== Drosophila melanogaster obst-E Protein obstructor-E [Q9VMM6] ==

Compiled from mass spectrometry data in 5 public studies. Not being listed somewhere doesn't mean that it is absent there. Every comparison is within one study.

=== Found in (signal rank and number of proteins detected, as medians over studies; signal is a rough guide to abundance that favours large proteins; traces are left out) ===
- larva	#960 of 5100 (2 studies, 680 to 1200)
- prepupa	#1300 of 6900 (1 study)
- head	#2100 of 5300 (3 studies, 1200 to 4100)